== Sus scrofa ARG2 – Arginase ==

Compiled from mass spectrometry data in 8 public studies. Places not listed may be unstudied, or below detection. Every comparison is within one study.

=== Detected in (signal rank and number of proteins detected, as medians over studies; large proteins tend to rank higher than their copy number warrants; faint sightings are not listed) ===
* anterior pituitary cells	#1400 of 6400 (1 study)
* sperm	#710 of 1700 (1 study)
* sperm	#720 of 1500 (2 studies, 570 to 870)
* IPEC-J2 cells	#1000 of 2000 (1 study)
* oocytes	#930 of 1700 (1 study)
* IPEC-J2 cells (Sus scrofa with Salmonella enterica)	#1100 of 2100 (1 study)
* pancreatic ductal organoids	#3300 of 8300 (1 study)
* endometrium	#2900 of 5100 (1 study)